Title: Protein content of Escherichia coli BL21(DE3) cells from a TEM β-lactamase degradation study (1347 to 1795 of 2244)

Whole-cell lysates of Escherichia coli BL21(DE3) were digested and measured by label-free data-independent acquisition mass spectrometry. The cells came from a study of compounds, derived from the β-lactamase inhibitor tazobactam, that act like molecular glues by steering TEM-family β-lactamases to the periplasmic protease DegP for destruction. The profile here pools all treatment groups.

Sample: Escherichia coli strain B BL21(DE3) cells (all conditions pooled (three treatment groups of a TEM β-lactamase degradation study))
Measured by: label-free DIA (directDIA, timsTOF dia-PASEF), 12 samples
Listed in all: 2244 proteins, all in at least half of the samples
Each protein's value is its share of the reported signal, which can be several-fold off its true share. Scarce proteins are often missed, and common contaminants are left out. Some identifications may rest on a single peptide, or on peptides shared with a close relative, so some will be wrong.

dnaX: 26 ppm; ymgD: 26 ppm; yfeW: 26 ppm; yafV: 26 ppm; ycjG: 26 ppm; aes: 26 ppm; speG: 26 ppm; glnD: 26 ppm; cysI: 26 ppm; yahJ: 25 ppm; ruvC: 25 ppm; yjdI: 25 ppm; hycI: 25 ppm; caiF: 25 ppm; tadA: 25 ppm; amiA: 25 ppm; katE: 25 ppm; betB: 25 ppm; hypD: 25 ppm; wecF: 25 ppm; cpxP: 25 ppm; ilvN: 25 ppm; lrp: 24 ppm; dnaB: 24 ppm.
ygeA: 24 ppm; garL: 24 ppm; mnmC: 24 ppm; mntR: 24 ppm; garK: 24 ppm; iaaA: 24 ppm; rsxG: 24 ppm; rlpA: 24 ppm; sbmC: 24 ppm; fucK: 24 ppm; pdxA: 24 ppm; gcvR: 24 ppm; waaB: 24 ppm; wecD: 24 ppm; mhpC: 24 ppm, found in 8 of 12; pyrI: 23 ppm; ydeI: 23 ppm; tdcA: 23 ppm; epd: 23 ppm; fliA: 23 ppm; yebF: 23 ppm; gabD: 23 ppm; ribA: 23 ppm; yfiC: 23 ppm.
insH21/insH1/insH2/…: 23 ppm; aroF: 23 ppm; nsrR: 23 ppm; acrR: 22 ppm; hiuH: 22 ppm; ravA: 22 ppm; surE: 22 ppm; rnt: 22 ppm; hemY: 22 ppm; glnE: 22 ppm; yciE: 22 ppm; yrdB: 22 ppm; mazF: 22 ppm; mrr: 21 ppm; trmO: 21 ppm; ptsG: 21 ppm; idi: 21 ppm; glpR: 21 ppm; tyrR: 21 ppm; yfcH: 21 ppm; cspG: 21 ppm, found in 8 of 12; rpsS: 21 ppm; phoU: 21 ppm; uxaA: 21 ppm.
waaZ: 21 ppm; yeaR: 21 ppm; cyoA: 21 ppm; wbbI: 21 ppm; holC: 21 ppm; guaC: 21 ppm; prlF: 21 ppm; chiA: 21 ppm; lpxB: 21 ppm; yjdJ: 21 ppm; dusC: 21 ppm; rlmA: 20 ppm, found in 11 of 12; fabY: 20 ppm; coaE: 20 ppm; puuR: 20 ppm; lpoB: 20 ppm; msrB: 20 ppm; hflD: 20 ppm; dpiA: 20 ppm; hypE: 20 ppm, found in 11 of 12; tufA: 20 ppm; ppx: 20 ppm; aidB: 20 ppm; epmB: 20 ppm.
pqqU: 20 ppm; nadR: 20 ppm; yeiG: 20 ppm; preA: 20 ppm; alaC: 20 ppm; tusC: 19 ppm; speC: 19 ppm; ybjQ: 19 ppm; zinT: 19 ppm; evgS: 19 ppm; acpH: 19 ppm; alaA: 19 ppm; yecE: 19 ppm; sdhB: 19 ppm; hslR: 19 ppm; ppsR: 19 ppm; dnaQ: 19 ppm; yfgM: 19 ppm; mtlA: 19 ppm; yfeD: 19 ppm; livJ: 19 ppm; glnG: 18 ppm; uidA: 18 ppm; amyA: 18 ppm.
nagK: 18 ppm; yheO: 18 ppm; btsT: 18 ppm; nanM: 18 ppm; nrdG: 18 ppm; zapB: 18 ppm; csrA: 18 ppm; metC: 18 ppm; gss: 18 ppm; yfaZ: 18 ppm; ydjG: 18 ppm; mutH: 18 ppm; cheY: 18 ppm; argH: 18 ppm; yfeY: 18 ppm; eutM: 18 ppm; fiu: 18 ppm; yigA: 17 ppm; yiaO: 17 ppm; cysE: 17 ppm; ndh: 17 ppm; glsA2: 17 ppm; ycaK: 17 ppm; ydcL: 17 ppm.
rcsF: 17 ppm; ulaR: 17 ppm; ynjH: 17 ppm; yjfP: 17 ppm; purE: 17 ppm; relE: 17 ppm; ycjY: 17 ppm; ydeQ: 17 ppm, found in 8 of 12; pxpB: 16 ppm; fdoG: 16 ppm; feoB: 16 ppm; rbsA: 16 ppm; glgB: 16 ppm; ogt: 16 ppm; cysJ: 16 ppm; secD: 16 ppm; cedA: 16 ppm; galS: 16 ppm; dgoR: 16 ppm; ftsK: 16 ppm; ybiA: 16 ppm; selA: 16 ppm; hrpB: 16 ppm; dedD: 16 ppm.
greB: 16 ppm; rnk: 16 ppm, found in 10 of 12; hcp: 16 ppm; menI: 16 ppm; yqjD: 16 ppm; hprR: 16 ppm; dmsB: 16 ppm, found in 11 of 12; ftsH: 15 ppm; trpC: 15 ppm; sbcD: 15 ppm; murG: 15 ppm; cheW: 15 ppm; yaeP: 15 ppm; selU: 15 ppm, found in 11 of 12; ybaA: 15 ppm; yceM: 15 ppm; ulaD: 15 ppm; purF: 15 ppm; truA: 15 ppm, found in 10 of 12; yedP: 15 ppm; zraR: 15 ppm; lptE: 15 ppm; fliM: 15 ppm, found in 11 of 12; ygaC: 15 ppm, found in 10 of 12.
hexR: 15 ppm; hybA: 15 ppm; gltD: 15 ppm; rpoS: 15 ppm; menD: 15 ppm; rclC: 15 ppm, found in 9 of 12; ybiU: 15 ppm; comR: 15 ppm; cusR: 15 ppm; cnu: 14 ppm, found in 11 of 12; ycfS: 14 ppm; radA: 14 ppm; efeB: 14 ppm; ycbX: 14 ppm; yebE: 14 ppm; yeiQ: 14 ppm, found in 8 of 12; rpmA: 14 ppm; yibQ: 14 ppm; mlc: 14 ppm; ilvI: 14 ppm; mutY: 14 ppm; rnm: 14 ppm; rarA: 14 ppm; vsr: 14 ppm.
rplW: 14 ppm; yheV: 14 ppm; malK: 14 ppm; ydgD: 14 ppm; nemR: 14 ppm; nudI: 14 ppm; sra: 13 ppm, found in 8 of 12; yfbR: 13 ppm; sufS: 13 ppm; fdhD: 13 ppm; nuoA: 13 ppm; hipB: 13 ppm; fetA: 13 ppm, found in 9 of 12; dacC: 13 ppm; trkA: 13 ppm, found in 10 of 12; proY: 13 ppm, found in 8 of 12; yfeC: 13 ppm, found in 9 of 12; hsdS: 13 ppm; dnaE: 13 ppm; pabC: 13 ppm; nuoI: 13 ppm; ymdB: 13 ppm; rpmG: 13 ppm; malT: 13 ppm.
tus: 13 ppm; uspC: 13 ppm; gcvA: 13 ppm; bisC: 12 ppm; fadH: 12 ppm; tmaR: 12 ppm; tilS: 12 ppm; pldA: 12 ppm; fucR: 12 ppm, found in 10 of 12; borD: 12 ppm; melA: 12 ppm; glgX: 12 ppm; yigB: 12 ppm, found in 9 of 12; iraP: 12 ppm; ulaC: 12 ppm; pxpA: 12 ppm; yjaB: 12 ppm, found in 8 of 12; yhbW: 12 ppm; metE: 12 ppm; mtlR: 12 ppm; ubiV: 12 ppm; kduD: 12 ppm; intS: 12 ppm; nudG: 12 ppm.
mazG: 12 ppm; lysA: 12 ppm; sgcA: 12 ppm; yibF: 12 ppm; matP: 11 ppm, found in 11 of 12; ftsI: 11 ppm; dacB: 11 ppm; yciF: 11 ppm; yieH: 11 ppm, found in 9 of 12; yfcF: 11 ppm; ygiB: 11 ppm; yodC: 11 ppm, found in 8 of 12; rnlA: 11 ppm; iap: 11 ppm; ydgA: 11 ppm; agaR: 11 ppm; cfa: 11 ppm; mqo: 11 ppm; frwB: 11 ppm; ydjH: 11 ppm; dnaC: 11 ppm; recF: 11 ppm, found in 11 of 12; aceK: 11 ppm, found in 8 of 12; mhpF: 11 ppm.
ygiL: 11 ppm; cobT: 11 ppm, found in 9 of 12; hipA: 11 ppm; waaO: 11 ppm; rplR: 11 ppm; uacR: 10 ppm; pyrD: 10 ppm; moaA: 10 ppm; uxuR: 10 ppm; hflK: 10 ppm; pabB: 10 ppm; pntA: 10 ppm; wbbK: 10 ppm; tatA: 10 ppm; msbA: 10 ppm; yddH: 10 ppm; dcd: 10 ppm; ydcJ: 10 ppm; nhaR: 10 ppm; fliN: 10 ppm; ypeA: 10 ppm; trpA: 10 ppm; fruA: 10 ppm; yieE: 9.9 ppm, found in 9 of 12.
recG: 9.9 ppm; priC: 9.9 ppm, found in 11 of 12; leuC: 9.8 ppm; iadA: 9.8 ppm; envC: 9.8 ppm; insC1/insC2/insC3/…: 9.8 ppm, found in 9 of 12; yefM: 9.7 ppm; mscS: 9.7 ppm; fadM: 9.7 ppm; xseA: 9.6 ppm; gudD: 9.6 ppm; bdcR: 9.6 ppm, found in 8 of 12; fsaB: 9.6 ppm; hemG: 9.5 ppm; topB: 9.5 ppm; qseB: 9.5 ppm; tapT: 9.5 ppm; yghJ: 9.5 ppm; mdtE: 9.4 ppm; rlmC: 9.4 ppm; cmoM: 9.4 ppm, found in 10 of 12; insE1/insE2/insE3/…: 9.3 ppm, found in 10 of 12; rimK: 9.3 ppm; htrL: 9.3 ppm.
hemW: 9.2 ppm, found in 10 of 12; blc: 9.2 ppm; yidC: 9.2 ppm; ubiI: 9.2 ppm; ygiQ: 9.1 ppm; alkA: 9.1 ppm; hyaE: 9.1 ppm; dcm: 9.1 ppm, found in 9 of 12; dinD: 9.1 ppm, found in 11 of 12; opgE: 9 ppm; btuD: 9 ppm, found in 8 of 12; ydiY: 8.9 ppm; mngA: 8.9 ppm; alkB: 8.9 ppm; hda: 8.9 ppm, found in 10 of 12; basR: 8.8 ppm; yeiE: 8.8 ppm; rnhA: 8.8 ppm; yfhH: 8.7 ppm; ycgB: 8.7 ppm, found in 11 of 12; mobB: 8.6 ppm; rseA: 8.6 ppm; glsA1: 8.6 ppm; yibN: 8.6 ppm.
nei: 8.6 ppm; rnhB: 8.6 ppm, found in 8 of 12; slmA: 8.5 ppm; hybE: 8.4 ppm; argP: 8.4 ppm, found in 11 of 12; ytfH: 8.4 ppm, found in 8 of 12; ygeW: 8.4 ppm; modF: 8.4 ppm; yafC: 8.3 ppm; ubiF: 8.3 ppm; aroM: 8.3 ppm; priA: 8.2 ppm; ggaR: 8.1 ppm; yjeI: 8.1 ppm; ubiJ: 8.1 ppm; hslJ: 8 ppm; dinJ: 8 ppm, found in 11 of 12; yfbM: 8 ppm; nuoF: 7.9 ppm; ybaP: 7.9 ppm; guaD: 7.8 ppm; ynfF: 7.8 ppm, found in 11 of 12; mpaA: 7.7 ppm; ddpA: 7.7 ppm.
yadI: 7.6 ppm; yeaC: 7.6 ppm, found in 8 of 12; msrP: 7.6 ppm; ebgC: 7.6 ppm; queG: 7.5 ppm; radD: 7.5 ppm; yjjJ: 7.5 ppm, found in 9 of 12; xynR: 7.5 ppm; gadC: 7.4 ppm; bcsZ: 7.4 ppm; paaX: 7.4 ppm; cueR: 7.4 ppm; ygjP: 7.3 ppm, found in 10 of 12; mngR: 7.3 ppm; entE: 7.3 ppm; mutL: 7.3 ppm; yegV: 7.3 ppm, found in 10 of 12; yciA: 7.2 ppm, found in 11 of 12; rpiR: 7.2 ppm; ygiD: 7.2 ppm; recC: 7.2 ppm; ybgA: 7.1 ppm; ftsE: 7.1 ppm, found in 10 of 12; arsC: 7.1 ppm.
yqhC: 7.1 ppm; rep: 7.1 ppm, found in 11 of 12; iscR: 7.1 ppm; rsfS: 7.1 ppm; ygiM: 7 ppm, found in 10 of 12; thpR: 7 ppm; waaY: 7 ppm; lsrG: 7 ppm, found in 11 of 12; fadB: 7 ppm; argB: 6.9 ppm; kduI: 6.9 ppm; fepA: 6.9 ppm; uvrC: 6.9 ppm, found in 11 of 12; tdcC: 6.9 ppm; lldD: 6.9 ppm; gntR: 6.9 ppm, found in 9 of 12; fabR: 6.9 ppm; artP: 6.9 ppm; rssB: 6.9 ppm; rpmH: 6.9 ppm; cysC: 6.8 ppm, found in 10 of 12; dsbD: 6.8 ppm, found in 10 of 12; fsaA: 6.8 ppm; ilvA: 6.8 ppm.
dppD: 6.7 ppm; kptA: 6.7 ppm; glnQ: 6.7 ppm; csiE: 6.7 ppm; xerC: 6.7 ppm, found in 11 of 12; marR: 6.6 ppm; yfjT: 6.5 ppm; ascG: 6.5 ppm; yadG: 6.5 ppm; hisG: 6.5 ppm; tamA: 6.5 ppm; yecJ: 6.5 ppm; wzzB: 6.5 ppm; ydjJ: 6.5 ppm; rpsU: 6.4 ppm; nikE: 6.4 ppm, found in 11 of 12; waaQ: 6.4 ppm.